**Gallus gallus PON2 (Serum paraoxonase/arylesterase 2)**

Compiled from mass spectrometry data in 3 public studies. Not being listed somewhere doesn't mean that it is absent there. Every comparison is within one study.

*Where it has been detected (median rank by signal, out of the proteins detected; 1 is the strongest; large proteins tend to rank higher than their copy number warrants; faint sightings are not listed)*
* liver | #320 of 1200 (1 study)
* breast muscle | #750 of 1300 (1 study)

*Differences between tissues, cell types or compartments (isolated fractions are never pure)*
* migrasomes (collagen) vs cell body, in Gallus gallus embryo cells: 7.6× higher (n=3)